# PIGT Uncharacterized protein, Gallus gallus

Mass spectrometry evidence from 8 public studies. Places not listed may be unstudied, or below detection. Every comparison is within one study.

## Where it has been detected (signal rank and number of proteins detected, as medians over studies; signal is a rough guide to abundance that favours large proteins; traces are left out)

  liver: rank 410 of 5300 (1 study)
  embryonic fibroblasts: rank 940 of 2300 (1 study)
  DT40 cells: rank 1800 of 5100 (2 studies, 1500 to 2000)
  chondrogenic micromass culture: rank 2500 of 5900 (1 study)
  bursa of Fabricius (Gallus gallus with Reticuloendotheliosis virus): rank 2800 of 5600 (1 study)
  midbrain: rank 3000 of 5800 (1 study)

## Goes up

  day 15 vs day 1 of chondrogenic culture [chondrogenic micromass cultures from chicken embryonic limb bud chondroprogenitor cells]: 1.9x (n=3)
  day 6 vs day 1 of chondrogenic culture [chondrogenic micromass cultures from chicken embryonic limb bud chondroprogenitor cells]: 1.7x (n=3)

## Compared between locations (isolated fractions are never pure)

  migrasomes (collagen) vs cell body [Gallus gallus embryo cells]: 2.7x higher (n=3)